**CELE_F58B4.5, CHK kinase-like domain-containing protein in Caenorhabditis elegans**

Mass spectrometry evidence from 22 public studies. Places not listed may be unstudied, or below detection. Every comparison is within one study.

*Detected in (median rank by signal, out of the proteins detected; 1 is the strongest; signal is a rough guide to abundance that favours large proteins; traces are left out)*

• young adult [rank 1200 of 5200 (2 studies, 1000 to 1400)]
• whole body [rank 1500 of 4900 (6 studies, 610 to 2500)]
• whole animal [rank 1500 of 4700 (4 studies, 620 to 2800)]
• larva [rank 1400 of 3300 (1 study)]
• whole organism [rank 1600 of 4100 (6 studies, 1200 to 2400)]
• gonad [rank 1300 of 2500 (1 study)]
• L4 larva [rank 1100 of 1700 (1 study)]

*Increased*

• whole daf-2(e1370) mutant Caenorhabditis elegans larvae; L3 larvae (exiting dauer) vs dauer larvae: 7.1x (n=3)
• whole adult Caenorhabditis elegans worms fed E. coli HT115; tif-1A RNAi vs control RNAi at adult day 12: 1.9x (n=5)

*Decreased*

• insoluble protein aggregates from Caenorhabditis elegans; day 6 vs day 0, wild type: 2.2x (n=3)
• whole Caenorhabditis elegans worms; ufd-3 mutant vs wild type: 1.7x (n=3)
• whole adult C. elegans worms; day 5 vs day 1 of adulthood, wild type: 1.8x (n=4)
• whole adult C. elegans worms; day 15 vs day 1 of adulthood, wild type: 4.5x (n=4)
• whole adult Caenorhabditis elegans worms fed E. coli HT115; ncl-1 RNAi vs control RNAi at adult day 6: 1.9x (n=5)
• whole adult Caenorhabditis elegans worms fed E. coli HT115; ncl-1 RNAi vs control RNAi at adult day 12: 2.4x (n=5)
• whole adult Caenorhabditis elegans worms fed E. coli HT115; adult day 12 vs adult day 2, both control RNAi: 1.6x (n=5)
• young adult Caenorhabditis elegans worms; vhl-1(ok161) mutant vs wild type: 2.5x (n=3)
• whole 4-day-old adult Caenorhabditis elegans EG1285 unc-47p::GFP GABAergic reporter worms; 200 µg/mL silica nanoparticles vs water mock control: 2.1x (n=6)